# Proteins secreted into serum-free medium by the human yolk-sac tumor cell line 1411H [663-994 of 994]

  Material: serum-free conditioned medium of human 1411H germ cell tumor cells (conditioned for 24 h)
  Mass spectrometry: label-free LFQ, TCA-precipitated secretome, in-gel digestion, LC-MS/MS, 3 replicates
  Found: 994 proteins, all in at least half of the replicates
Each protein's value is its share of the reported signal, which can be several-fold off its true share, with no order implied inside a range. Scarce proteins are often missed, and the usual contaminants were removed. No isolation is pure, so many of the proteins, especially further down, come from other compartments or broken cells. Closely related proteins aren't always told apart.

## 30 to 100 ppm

| Gene | Accession | Protein | Usual location |
| --- | --- | --- | --- |
| AARS1 | P49588 | Alanine--tRNA ligase, cytoplasmic | cytoplasm and nucleus |
| ABCF1 | Q8NE71 | ATP-binding cassette sub-family F member 1 | cytoplasm and nucleus |
| ACOT7 | O00154 | Cytosolic acyl coenzyme A thioester hydrolase | cytoplasm and cytosol |
| ADRM1 | Q16186 | Proteasomal ubiquitin receptor ADRM1 | cytoplasm and nucleus |
| ADSS2 | P30520 | Adenylosuccinate synthetase isozyme 2 | cytoplasm and mitochondrion |
| AK2 | P54819 | Adenylate kinase 2, mitochondrial | mitochondrion |
| ARMT1 | Q9H993 | Damage-control phosphatase ARMT1 |  |
| ARPC1A | E9PF58 | Actin related protein 2/3 complex subunit 1A |  |
| ATP1A1 | P05023 | Sodium/potassium-transporting ATPase subunit alpha-1 | cell membrane and basolateral cell membrane |
| BTF3 | P20290 | Transcription factor BTF3 | cytoplasm and nucleus |
| C1QBP | Q07021 | Complement component 1 Q subcomponent-binding protein, mitochondrial | mitochondrion and nucleus |
| C1QTNF4 | Q9BXJ3 | Complement C1q tumor necrosis factor-related protein 4 | secreted |
| CA2 | P00918 | Carbonic anhydrase 2 | cytoplasm and cell membrane |
| CARS1 | P49589 | Cysteine--tRNA ligase, cytoplasmic | cytoplasm |
| CBX1 | P83916 | Chromobox protein homolog 1 | nucleus |
| CHST3 | Q7LGC8 | Carbohydrate sulfotransferase 3 | Golgi |
| CIAO1 | O76071 | Probable cytosolic iron-sulfur protein assembly protein CIAO1 | cytoplasm |
| CILP2 | Q8IUL8 | Cartilage intermediate layer protein 2 | secreted and extracellular space |
| COL1A1 | P02452 | Collagen alpha-1(I) chain | secreted and extracellular space |
| CORO1B | Q9BR76 | Coronin-1B | cytoplasm and cytoskeleton |
| CPNE1 | Q99829 | Copine-1 | nucleus and cytoplasm |
| CPOX | P36551 | Oxygen-dependent coproporphyrinogen-III oxidase, mitochondrial | mitochondrion |
| CRK | P46108 | Adapter molecule crk | cytoplasm and cell membrane |
| CSTB | P04080 | Cystatin-B | cytoplasm and nucleus |
| CSTF1 | Q05048 | Cleavage stimulation factor subunit 1 | nucleus |
| CTBS | Q01459 | Di-N-acetylchitobiase | lysosome |
| CTSB | P07858 | Cathepsin B | lysosome and melanosome |
| CTSC | P53634 | Dipeptidyl peptidase 1 | lysosome |
| DARS1 | P14868 | Aspartate--tRNA ligase, cytoplasmic | cytoplasm and cytosol |
| DCBLD2 | Q96PD2 | Discoidin, CUB and LCCL domain-containing protein 2 | membrane |
| DDAH1 | O94760 | N(G),N(G)-dimethylarginine dimethylaminohydrolase 1 |  |
| DDT/DDTL | P30046 | D-dopachrome decarboxylase | cytoplasm |
| DHX15 | O43143 | ATP-dependent RNA helicase DHX15 | nucleus and nucleolus |
| DTD1 | Q8TEA8 | D-aminoacyl-tRNA deacylase 1 | nucleus and cytoplasm |
| EEF1D | P29692 | Elongation factor 1-delta | nucleus |
| EFEMP2 | O95967 | EGF-containing fibulin-like extracellular matrix protein 2 | secreted and extracellular space |
| EIF3A | Q14152 | Eukaryotic translation initiation factor 3 subunit A | cytoplasm |
| EIF4A3 | P38919 | Eukaryotic initiation factor 4A-III | nucleus and cytoplasm |
| EIF5B | O60841 | Eukaryotic translation initiation factor 5B | cytoplasm |
| EPDR1 | Q9UM22 | Mammalian ependymin-related protein 1 | lysosome and secreted |
| EPHA2 | P29317 | Ephrin type-A receptor 2 | cell membrane and cell projection |
| EPHB4 | P54760 | Ephrin type-B receptor 4 | cell membrane |
| EPRS1 | P07814 | Bifunctional glutamate/proline--tRNA ligase | cytoplasm and cytosol |
| ESD | P10768 | S-formylglutathione hydrolase | cytoplasm and cytoplasmic vesicle |
| ETF1 | P62495 | Eukaryotic peptide chain release factor subunit 1 | cytoplasm |
| EXOSC8 | Q96B26 | Exosome complex component RRP43 | cytoplasm and nucleus |
| FGFR1 | P11362 | Fibroblast growth factor receptor 1 | cell membrane and nucleus |
| FLRT2 | O43155 | Leucine-rich repeat transmembrane protein FLRT2 | cell membrane and endoplasmic reticulum |
| FUCA2 | Q9BTY2 | Plasma alpha-L-fucosidase | secreted |
| G3BP2 | Q9UN86 | Ras GTPase-activating protein-binding protein 2 | cytoplasm and stress granule |
| GATD3 | P0DPI2 | Glutamine amidotransferase-like class 1 domain-containing protein 3, mitochondrial | mitochondrion |
| GDI2 | P50395 | Rab GDP dissociation inhibitor beta | cytoplasm and membrane |
| GET3 | O43681 | ATPase GET3 | cytoplasm and endoplasmic reticulum |
| GFPT1 | Q06210 | Glutamine--fructose-6-phosphate aminotransferase [isomerizing] 1 |  |
| GLA | P06280 | Alpha-galactosidase A | lysosome |
| GLB1 | P16278 | Beta-galactosidase | lysosome and cytoplasm |
| GLIPR2 | Q9H4G4 | Golgi-associated plant pathogenesis-related protein 1 | Golgi |
| GNB1 | P62873 | Guanine nucleotide-binding protein G(I)/G(S)/G(T) subunit beta-1 |  |
| GNPNAT1 | Q96EK6 | Glucosamine 6-phosphate N-acetyltransferase | Golgi and endosome membrane |
| GPX3 | P22352 | Glutathione peroxidase 3 | secreted |
| GRWD1 | Q9BQ67 | Glutamate-rich WD repeat-containing protein 1 | nucleus and nucleolus |
| H1-10 | Q92522 | Histone H1.10 | nucleus and chromosome |
| HIBADH | P31937 | 3-hydroxyisobutyrate dehydrogenase, mitochondrial | mitochondrion |
| HNRNPM | P52272 | Heterogeneous nuclear ribonucleoprotein M | nucleus and nucleolus |
| HPRT1 | P00492 | Hypoxanthine-guanine phosphoribosyltransferase | cytoplasm |
| HSD17B10 | Q99714 | 3-hydroxyacyl-CoA dehydrogenase type-2 | mitochondrion |
| IDS | P22304 | Iduronate 2-sulfatase | lysosome |
| IL1R2 | P27930 | Interleukin-1 receptor type 2 | secreted and cell membrane |
| IPO5 | O00410 | Importin-5 | cytoplasm and nucleus |
| IPO7 | O95373 | Importin-7 | cytoplasm and nucleus |
| IPO9 | Q96P70 | Importin-9 | cytoplasm and nucleus |
| KIRREL2 | Q6UWL6 | Kin of IRRE-like protein 2 | cell membrane |
| KPNA2 | P52292 | Importin subunit alpha-1 | cytoplasm and nucleus |
| KPNA4 | O00629 | Importin subunit alpha-3 | cytoplasm and nucleus |
| LASP1 | Q14847 | LIM and SH3 domain protein 1 | cytoplasm and cell cortex |
| LGMN | Q99538 | Legumain | lysosome |
| LMAN1 | P49257 | Protein ERGIC-53 | endoplasmic reticulum and Golgi |
| LRG1 | P02750 | Leucine-rich alpha-2-glycoprotein | secreted |
| LRRC59 | Q96AG4 | Leucine-rich repeat-containing protein 59 | microsome membrane and endoplasmic reticulum |
| LSM8 | O95777 | U6 snRNA-associated Sm-like protein LSm8 | nucleus |
| M6PR | P20645 | Cation-dependent mannose-6-phosphate receptor | lysosome |
| MACROH2A2 | Q9P0M6 | Core histone macro-H2A.2 | nucleus and chromosome |
| MAGEA4 | P43358 | Melanoma-associated antigen 4 |  |
| MAGOHB | Q96A72 | Protein mago nashi homolog 2 | nucleus |
| MAN2A1 | Q16706 | Alpha-mannosidase 2 | Golgi |
| MANBA | O00462 | Beta-mannosidase | lysosome |
| MAT2A | P31153 | S-adenosylmethionine synthase isoform type-2 |  |
| MFGE8 | Q08431 | Lactadherin | membrane and secreted |
| MTREX | P42285 | Exosome RNA helicase MTR4 | nucleus and nucleoplasm |
| NANS | Q9NR45 | N-acetylneuraminate-9-phosphate synthase |  |
| NAPRT | Q6XQN6 | Nicotinate phosphoribosyltransferase | cytoplasm and cytosol |
| NCSTN | Q92542 | Nicastrin | membrane and cytoplasmic vesicle membrane |
| NECAP1 | Q8NC96 | Adaptin ear-binding coat-associated protein 1 | cytoplasmic vesicle and clathrin-coated vesicle membrane |
| NHLRC3 | Q5JS37 | NHL repeat-containing protein 3 | secreted |
| NIT2 | Q9NQR4 | Omega-amidase NIT2 | cytoplasm |
| NME1 | P15531 | Nucleoside diphosphate kinase A | cytoplasm and nucleus |
| NPM3 | O75607 | Nucleoplasmin-3 | nucleus and nucleolus |
| NUCB2 | P80303 | Nucleobindin-2 | Golgi and membrane |
| NUDT14 | O95848 | Uridine diphosphate glucose pyrophosphatase NUDT14 | cytoplasm |
| NUP37 | Q8NFH4 | Nucleoporin Nup37 | chromosome and centromere |
| PABPN1 | Q86U42 | Polyadenylate-binding protein 2 | nucleus and cytoplasm |
| PAFAH1B1 | P43034 | Platelet-activating factor acetylhydrolase IB subunit beta | cytoplasm and cytoskeleton |
| PAK2 | Q13177 | Serine/threonine-protein kinase PAK 2 | cytoplasm and nucleus |
| PCDH10 | Q9P2E7 | Protocadherin-10 | cell membrane |
| PCDHB2 | Q9Y5E7 | Protocadherin beta-2 | cell membrane |
| PHF5A | Q7RTV0 | PHD finger-like domain-containing protein 5A | nucleus |
| PHGDH | O43175 | D-3-phosphoglycerate dehydrogenase |  |
| PITPNB | P48739 | Phosphatidylinositol transfer protein beta isoform | Golgi and endoplasmic reticulum |
| PKDCC | Q504Y2 | Extracellular tyrosine-protein kinase PKDCC | secreted and Golgi |
| PLBD2 | Q8NHP8 | Putative phospholipase B-like 2 | lysosome |
| PLEC | Q15149 | Plectin | cytoplasm and cytoskeleton |
| PNP | P00491 | Purine nucleoside phosphorylase | cytoplasm |
| POLR1G | O15446 | DNA-directed RNA polymerase I subunit RPA34 | nucleus and nucleolus |
| PPIC | P45877 | Peptidyl-prolyl cis-trans isomerase C | cytoplasm |
| PPIH | O43447 | Peptidyl-prolyl cis-trans isomerase H | nucleus and cytoplasm |
| PPP5C | P53041 | Serine/threonine-protein phosphatase 5 | nucleus and cytoplasm |
| PREP | P48147 | Prolyl endopeptidase | cytoplasm |
| PRMT5 | O14744 | Protein arginine N-methyltransferase 5 | cytoplasm and nucleus |
| PSMA1 | P25786 | Proteasome subunit alpha type-1 | cytoplasm and nucleus |
| PSMC1 | P62191 | 26S proteasome regulatory subunit 4 | cytoplasm and nucleus |
| PSMC2 | P35998 | 26S proteasome regulatory subunit 7 | cytoplasm |
| PSMD1 | Q99460 | 26S proteasome non-ATPase regulatory subunit 1 |  |
| PURA | Q00577 | Transcriptional activator protein Pur-alpha | nucleus |
| PWP1 | Q13610 | Periodic tryptophan protein 1 homolog | nucleus and nucleolus |
| QARS1 | P47897 | Glutamine--tRNA ligase | cytoplasm and cytosol |
| QSOX2 | Q6ZRP7 | Sulfhydryl oxidase 2 | membrane and secreted |
| RBBP7 | Q16576 | Histone-binding protein RBBP7 | nucleus |
| RGMB | Q6NW40 | Repulsive guidance molecule B | cell membrane and membrane raft |
| ROR2 | Q01974 | Tyrosine-protein kinase transmembrane receptor ROR2 | cell membrane |
| RPL11 | P62913 | Large ribosomal subunit protein uL5 | nucleus and nucleolus |
| RPL22 | P35268 | Large ribosomal subunit protein eL22 | cytoplasm |
| RPL7 | P18124 | Large ribosomal subunit protein uL30 | cytoplasm |
| RPL7A | P62424 | Large ribosomal subunit protein eL8 | cytoplasm |
| RPS11 | P62280 | Small ribosomal subunit protein uS17 | cytoplasm and nucleus |
| RPS16 | P62249 | Small ribosomal subunit protein uS9 | cytoplasm and nucleus |
| RPS17 | P08708 | Small ribosomal subunit protein eS17 | cytoplasm and nucleus |
| RPS25 | P62851 | Small ribosomal subunit protein eS25 | cytoplasm |
| RPS4X | P62701 | Small ribosomal subunit protein eS4, X isoform | cytoplasm and nucleus |
| RPS9 | P46781 | Small ribosomal subunit protein uS4 | cytoplasm and nucleus |
| RSL1D1 | O76021 | Ribosomal L1 domain-containing protein 1 | nucleus and nucleolus |
| RTN4 | Q9NQC3 | Reticulon-4 | endoplasmic reticulum and cell membrane |
| S100A11 | P31949 | Protein S100-A11 | cytoplasm and nucleus |
| SAE1 | Q9UBE0 | SUMO-activating enzyme subunit 1 | nucleus |
| SCP2 | P22307 | Sterol carrier protein 2 | peroxisome and cytoplasm |
| SEC23A | Q15436 | Protein transport protein Sec23A | cytoplasmic vesicle and copii-coated vesicle membrane |
| SEMA3F | Q13275 | Semaphorin-3F | secreted |
| SEMA4B | Q9NPR2 | Semaphorin-4B | membrane |
| SEMA6A | Q9H2E6 | Semaphorin-6A | cell membrane |
| SERPING1 | P05155 | Plasma protease C1 inhibitor | secreted |
| SERPINI1 | Q99574 | Neuroserpin | secreted and cytoplasmic vesicle |
| SF3A2 | Q15428 | Splicing factor 3A subunit 2 | nucleus |
| SKIC8 | Q9GZS3 | Superkiller complex protein 8 | nucleus and cytoplasm |
| SLC4A1AP | Q9BWU0 | Kanadaptin | nucleus and cytoplasm |
| SLC7A5 | Q01650 | Large neutral amino acids transporter small subunit 1 | apical cell membrane and cell membrane |
| SOD2 | P04179 | Superoxide dismutase [Mn], mitochondrial | mitochondrion |
| SPTAN1 | A0A0D9SF54 | Spectrin alpha chain, non-erythrocytic 1 |  |
| SRP14 | P37108 | Signal recognition particle 14 kDa protein | cytoplasm |
| SRSF7 | Q16629 | Serine/arginine-rich splicing factor 7 | nucleus and cytoplasm |
| TGFB1 | P01137 | Transforming growth factor beta-1 proprotein | secreted and extracellular space |
| TLE3 | Q04726 | Transducin-like enhancer protein 3 | nucleus |
| TNC | P24821 | Tenascin | secreted and extracellular space |
| TRA2B | P62995 | Transformer-2 protein homolog beta | nucleus |
| TRIP10 | Q15642 | Cdc42-interacting protein 4 | cytoplasm and cytoskeleton |
| TUBB2A | Q13885 | Tubulin beta-2A chain | cytoplasm and cytoskeleton |
| TXN | P10599 | Thioredoxin | nucleus and cytoplasm |
| UBE2M | P61081 | NEDD8-conjugating enzyme Ubc12 |  |
| UBFD1 | O14562 | Ubiquitin domain-containing protein UBFD1 |  |
| UCHL1 | P09936 | Ubiquitin carboxyl-terminal hydrolase isozyme L1 | cytoplasm and endoplasmic reticulum |
| USP39 | Q53GS9 | Ubiquitin carboxyl-terminal hydrolase 39 | nucleus |
| VAPB | O95292 | Vesicle-associated membrane protein-associated protein B/C | endoplasmic reticulum |
| VASP | P50552 | Vasodilator-stimulated phosphoprotein | cytoplasm and cytoskeleton |
| VPS26A | O75436 | Vacuolar protein sorting-associated protein 26A | cytoplasm and endosome membrane |
| VPS35 | Q96QK1 | Vacuolar protein sorting-associated protein 35 | cytoplasm and membrane |
| VWA1 | Q6PCB0 | von Willebrand factor A domain-containing protein 1 | secreted and extracellular space |
| XPNPEP1 | Q9NQW7 | Xaa-Pro aminopeptidase 1 | cytoplasm and cytosol |
| YWHAZ | P63104 | 14-3-3 protein zeta/delta | cytoplasm and melanosome |

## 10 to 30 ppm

| Symbol | Accession | Description | Usual location |
| --- | --- | --- | --- |
| A0A1W2PRB8 | A0A1W2PRB8 | Cofactor required for Sp1 transcriptional activation subunit 6 |  |
| ACIN1 | Q9UKV3 | Apoptotic chromatin condensation inducer in the nucleus | nucleus and nucleoplasm |
| ADSL | P30566 | Adenylosuccinate lyase |  |
| AGA | P20933 | N(4)-(beta-N-acetylglucosaminyl)-L-asparaginase | lysosome |
| AGL | P35573 | Glycogen debranching enzyme | cytoplasm |
| AHNAK | Q09666 | Neuroblast differentiation-associated protein AHNAK | nucleus |
| AKR1A1 | P14550 | Aldo-keto reductase family 1 member A1 | cytoplasm and cytosol |
| ALDH7A1 | P49419 | Alpha-aminoadipic semialdehyde dehydrogenase | cytoplasm and cytosol |
| ALDH9A1 | P49189 | 4-trimethylaminobutyraldehyde dehydrogenase | cytoplasm and cytosol |
| AP2A2 | O94973 | AP-2 complex subunit alpha-2 | cell membrane and membrane |
| AP2M1 | Q96CW1 | AP-2 complex subunit mu | cell membrane and membrane |
| ARSB | P15848 | Arylsulfatase B | lysosome and cell surface |
| ASAH1 | Q13510 | Acid ceramidase | lysosome and secreted |
| ATP1B1 | P05026 | Sodium/potassium-transporting ATPase subunit beta-1 | cell membrane and apical cell membrane |
| ATP1B3 | P54709 | Sodium/potassium-transporting ATPase subunit beta-3 | apical cell membrane and basolateral cell membrane |
| ATP6V1B2 | P21281 | V-type proton ATPase subunit B, brain isoform | apical cell membrane and melanosome |
| CA11 | O75493 | Carbonic anhydrase-related protein 11 | secreted |
| CALM3/CALM2/CALM1 | P0DP25 | Calmodulin-3 | cytoplasm and cytoskeleton |
| CASTOR2 | A6NHX0 | Cytosolic arginine sensor for mTORC1 subunit 2 | cytoplasm and cytosol |
| CBS | P35520 | Cystathionine beta-synthase | cytoplasm and nucleus |
| CDC37 | Q16543 | Hsp90 co-chaperone Cdc37 | cytoplasm |
| CELSR2 | Q9HCU4 | Cadherin EGF LAG seven-pass G-type receptor 2 | cell membrane |
| CHLSN | Q9BRJ6 | Protein cholesin | secreted |
| CIAPIN1 | Q6FI81 | Anamorsin | cytoplasm and nucleus |
| CNN2 | Q99439 | Calponin-2 |  |
| COLEC12 | Q5KU26 | Collectin-12 | membrane |
| COPB1 | P53618 | Coatomer subunit beta | cytoplasm and Golgi |
| CPN1 | P15169 | Carboxypeptidase N catalytic chain | secreted and extracellular space |
| CSNK2A1/CSNK2A3 | P68400 | Casein kinase II subunit alpha | nucleus |
| CTNNB1 | P35222 | Catenin beta-1 | cytoplasm and nucleus |
| CTPS1 | P17812 | CTP synthase 1 | cytoplasm and cytosol |
| CWC27 | Q6UX04 | Spliceosome-associated protein CWC27 homolog | nucleus |
| CYRIB | Q9NUQ9 | CYFIP-related Rac1 interactor B | membrane and mitochondrion |
| DCTN2 | Q13561 | Dynactin subunit 2 | cytoplasm and cytoskeleton |
| DDAH2 | O95865 | Putative hydrolase DDAH2 | cytoplasm and mitochondrion |
| DDX21 | Q9NR30 | Nucleolar RNA helicase 2 | nucleus and nucleolus |
| DNAJB1 | P25685 | DnaJ homolog subfamily B member 1 | cytoplasm and nucleus |
| DRG1 | Q9Y295 | Developmentally-regulated GTP-binding protein 1 | nucleus and cytoplasm |
| ECE1 | P42892 | Endothelin-converting enzyme 1 | cell membrane |
| ECH1 | Q13011 | Delta(3,5)-Delta(2,4)-dienoyl-CoA isomerase, mitochondrial | mitochondrion and peroxisome |
| EFNB1 | P98172 | Ephrin-B1 | cell membrane and membrane raft |
| EIF4G1 | Q04637 | Eukaryotic translation initiation factor 4 gamma 1 | cytoplasm and nucleus |
| EIF5 | P55010 | Eukaryotic translation initiation factor 5 | cytoplasm |
| EML4 | Q9HC35 | Echinoderm microtubule-associated protein-like 4 | cytoplasm and cytoskeleton |
| FAM171A2 | A8MVW0 | Protein FAM171A2 | membrane |
| FLT1 | P17948 | Vascular endothelial growth factor receptor 1 | cell membrane and endosome |
| GALNS | P34059 | N-acetylgalactosamine-6-sulfatase | lysosome |
| GMPS | P49915 | GMP synthase [glutamine-hydrolyzing] | cytoplasm and cytosol |
| GNPDA1 | P46926 | Glucosamine-6-phosphate deaminase 1 | cytoplasm |
| GNPTG | Q9UJJ9 | N-acetylglucosamine-1-phosphotransferase subunit gamma | secreted and Golgi |
| GPX4 | P36969 | Phospholipid hydroperoxide glutathione peroxidase GPX4 | mitochondrion and cytoplasm |
| GRHPR | Q9UBQ7 | Glyoxylate reductase/hydroxypyruvate reductase |  |
| GTF2I | P78347 | General transcription factor II-I | cytoplasm and nucleus |
| HDAC2 | Q92769 | Histone deacetylase 2 | nucleus and cytoplasm |
| HDGFL3 | Q9Y3E1 | Hepatoma-derived growth factor-related protein 3 | nucleus |
| HEBP1 | Q9NRV9 | Heme-binding protein 1 | cytoplasm |
| HEXIM1 | O94992 | Protein HEXIM1 | nucleus and cytoplasm |
| HLA-C | P10321 | HLA class I histocompatibility antigen, C alpha chain | cell membrane and endoplasmic reticulum |
| HTRA2 | O43464 | Serine protease HTRA2, mitochondrial | mitochondrion and endoplasmic reticulum |
| IARS1 | P41252 | Isoleucine--tRNA ligase, cytoplasmic | cytoplasm and cytosol |
| IGDCC3 | Q8IVU1 | Immunoglobulin superfamily DCC subclass member 3 | membrane |
| IL1RAP | Q9NPH3 | Interleukin-1 receptor accessory protein | cell membrane and secreted |
| IMPDH2 | P12268 | Inosine-5'-monophosphate dehydrogenase 2 | cytoplasm and nucleus |
| ISOC1 | Q96CN7 | Isochorismatase domain-containing protein 1 |  |
| LEFTY2/LEFTY1 | O00292 | Left-right determination factor 2 | secreted |
| LGALS3 | P17931 | Galectin-3 | cytoplasm and nucleus |
| LOXL2 | Q9Y4K0 | Lysyl oxidase homolog 2 | secreted and extracellular space |
| LRIG3 | Q6UXM1 | Leucine-rich repeats and immunoglobulin-like domains protein 3 | cell membrane and cytoplasmic vesicle membrane |
| LRRN1 | Q6UXK5 | Leucine-rich repeat neuronal protein 1 | membrane |
| LSM2 | Q9Y333 | U6 snRNA-associated Sm-like protein LSm2 | nucleus |
| MAN1B1 | Q9UKM7 | Endoplasmic reticulum mannosyl-oligosaccharide 1,2-alpha-mannosidase | endoplasmic reticulum |
| MGAT1 | P26572 | Alpha-1,3-mannosyl-glycoprotein 2-beta-N-acetylglucosaminyltransferase | Golgi and cytoplasm |
| MRTO4 | Q9UKD2 | mRNA turnover protein 4 homolog | nucleus and nucleolus |
| MSH2 | P43246 | DNA mismatch repair protein Msh2 | nucleus and chromosome |
| MTDH | Q86UE4 | Protein LYRIC | endoplasmic reticulum and nucleus |
| MYG1 | Q9HB07 | MYG1 exonuclease | nucleus and nucleoplasm |
| NAGK | Q9UJ70 | N-acetyl-D-glucosamine kinase |  |
| NAP1L4 | Q99733 | Nucleosome assembly protein 1-like 4 | nucleus and cytoplasm |
| NCR3LG1 | Q68D85 | Natural cytotoxicity triggering receptor 3 ligand 1 | cell membrane |
| NPLOC4 | Q8TAT6 | Nuclear protein localization protein 4 homolog | cytoplasm and cytosol |
| NQO2 | P16083 | Ribosyldihydronicotinamide dehydrogenase [quinone] | cytoplasm |
| NRP2 | O60462 | Neuropilin-2 | membrane and secreted |
| NTN1 | O95631 | Netrin-1 | secreted and cytoplasm |
| NUDT5 | Q9UKK9 | ADP-sugar pyrophosphatase | nucleus |
| OLFML2A | Q68BL7 | Olfactomedin-like protein 2A | secreted |
| OXSM | Q9NWU1 | 3-oxoacyl-[acyl-carrier-protein] synthase, mitochondrial | mitochondrion |
| PCDHB5 | Q9Y5E4 | Protocadherin beta-5 | cell membrane |
| PDGFD | Q9GZP0 | Platelet-derived growth factor D | secreted |
| PIR | O00625 | Pirin | nucleus and cytoplasm |
| PPAT | Q06203 | Amidophosphoribosyltransferase |  |
| PPM1B | O75688 | Protein phosphatase 1B | cytoplasm and cytosol |
| PPP1CA | P62136 | Serine/threonine-protein phosphatase PP1-alpha catalytic subunit | cytoplasm and nucleus |
| PPP2CA/PPP2CB | P67775 | Serine/threonine-protein phosphatase 2A catalytic subunit alpha isoform | cytoplasm and nucleus |
| PPP2R1A | P30153 | Serine/threonine-protein phosphatase 2A 65 kDa regulatory subunit A alpha isoform | cytoplasm and nucleus |
| PPP4R2 | Q9NY27 | Serine/threonine-protein phosphatase 4 regulatory subunit 2 | cytoplasm and cytoskeleton |
| PSMC3 | P17980 | 26S proteasome regulatory subunit 6A | cytoplasm and nucleus |
| PSMC4 | P43686 | 26S proteasome regulatory subunit 6B | cytoplasm and nucleus |
| PSMC6 | P62333 | 26S proteasome regulatory subunit 10B | cytoplasm and nucleus |
| PUF60 | E9PQ56 | Poly(U)-binding-splicing factor PUF60 |  |
| PURB | Q96QR8 | Transcriptional regulator protein Pur-beta | nucleus |
| RAB21 | Q9UL25 | Ras-related protein Rab-21 | endoplasmic reticulum and Golgi |
| RAB7A | P51149 | Ras-related protein Rab-7a | cytoplasmic vesicle and phagosome membrane |
| RECQL | P46063 | ATP-dependent DNA helicase Q1 | nucleus |
| RHOA | P61586 | Transforming protein RhoA | cell membrane and cytoplasm |
| RPA2 | P15927 | Replication protein A 32 kDa subunit | nucleus and pml body |
| RPL18 | Q07020 | Large ribosomal subunit protein eL18 | cytoplasm and cytosol |
| RPL18A | Q02543 | Large ribosomal subunit protein eL20 | cytoplasm |
| RPL30 | P62888 | Large ribosomal subunit protein eL30 | cytoplasm |
| RPRD1B | Q9NQG5 | Regulation of nuclear pre-mRNA domain-containing protein 1B | nucleus |
| RPS15A | P62244 | Small ribosomal subunit protein uS8 | cytoplasm and nucleus |
| RPS21 | P63220 | Small ribosomal subunit protein eS21 | cytoplasm and cytosol |
| RPS26/RPS26P11 | P62854 | Small ribosomal subunit protein eS26 | cytoplasm and cytosol |
| SCLY | Q96I15 | Selenocysteine lyase | cytoplasm and cytosol |
| SELENBP1 | Q13228 | Methanethiol oxidase | nucleus and cytoplasm |
| SEMA3E | O15041 | Semaphorin-3E | secreted |
| SEMA6D | Q8NFY4 | Semaphorin-6D | cell membrane and cytoplasm |
| SF3A3 | Q12874 | Splicing factor 3A subunit 3 | nucleus |
| SF3B2 | Q13435 | Splicing factor 3B subunit 2 | nucleus |
| SIAE | Q9HAT2 | Sialate O-acetylesterase | lysosome and cytoplasm |
| SLC1A5 | Q15758 | Neutral amino acid transporter B(0) | cell membrane and melanosome |
| SLC39A10 | Q9ULF5 | Zinc transporter ZIP10 | cell membrane and apical cell membrane |
| SNRNP40 | Q96DI7 | U5 small nuclear ribonucleoprotein 40 kDa protein | nucleus |
| SNRPA1 | P09661 | U2 small nuclear ribonucleoprotein A' | nucleus |
| SORT1 | Q99523 | Sortilin | Golgi and endosome membrane |
| SRP9 | P49458 | Signal recognition particle 9 kDa protein | cytoplasm |
| SRRM1 | Q8IYB3 | Serine/arginine repetitive matrix protein 1 | nucleus |
| SRSF3 | P84103 | Serine/arginine-rich splicing factor 3 | nucleus and cytoplasm |
| STC1 | P52823 | Stanniocalcin-1 | secreted |
| TARS1 | P26639 | Threonine--tRNA ligase 1, cytoplasmic | cytoplasm |
| TFG | Q92734 | Protein TFG | endoplasmic reticulum |
| TMEM59L | Q9UK28 | Transmembrane protein 59-like | Golgi |
| TNFRSF1A | P19438 | Tumor necrosis factor receptor superfamily member 1A | cell membrane and Golgi |
| TNPO1 | Q92973 | Transportin-1 | cytoplasm and nucleus |
| TOR1B | O14657 | Torsin-1B | endoplasmic reticulum and nucleus |
| TP53I3 | Q53FA7 | Quinone oxidoreductase PIG3 |  |
| U2AF1/U2AF1L4 | Q01081 | Splicing factor U2AF 35 kDa subunit | nucleus |
| UBLCP1 | Q8WVY7 | Ubiquitin-like domain-containing CTD phosphatase 1 | nucleus |
| UGDH | O60701 | UDP-glucose 6-dehydrogenase |  |
| USP7 | Q93009 | Ubiquitin carboxyl-terminal hydrolase 7 | nucleus and cytoplasm |
| XRN2 | Q9H0D6 | 5'-3' exoribonuclease 2 | nucleus and nucleolus |

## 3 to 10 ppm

| Gene name | Protein id | Name | Usual location |
| --- | --- | --- | --- |
| ACO2 | Q99798 | Aconitate hydratase, mitochondrial | mitochondrion |
| AFDN | P55196 | Afadin | cell junction and adherens junction |
| AP2A1 | O95782 | AP-2 complex subunit alpha-1 | cell membrane and membrane |
| COPA | P53621 | Coatomer subunit alpha | cytoplasm and Golgi |
| CSTF3 | Q12996 | Cleavage stimulation factor subunit 3 | nucleus |
| HAAO | P46952 | 3-hydroxyanthranilate 3,4-dioxygenase | cytoplasm and cytosol |
| HAT1 | O14929 | Histone acetyltransferase type B catalytic subunit | nucleus and mitochondrion |
| LAMTOR3 | Q9UHA4 | Ragulator complex protein LAMTOR3 | late endosome membrane |
| LGI1 | O95970 | Leucine-rich glioma-inactivated protein 1 | secreted and synapse |
| MYH10 | P35580 | Myosin-10 | cell projection and lamellipodium |
| OPA1 | O60313 | Dynamin-like GTPase OPA1, mitochondrial | mitochondrion |
| PRDX5 | P30044 | Peroxiredoxin-5, mitochondrial | mitochondrion and cytoplasm |
| RBM39 | Q14498 | RNA-binding protein 39 | nucleus |
| RPL3 | P39023 | Large ribosomal subunit protein uL3 | nucleus and nucleolus |
| RPL31 | P62899 | Large ribosomal subunit protein eL31 | cytoplasm |
| SUPT6H | Q7KZ85 | Transcription elongation factor SPT6 | nucleus |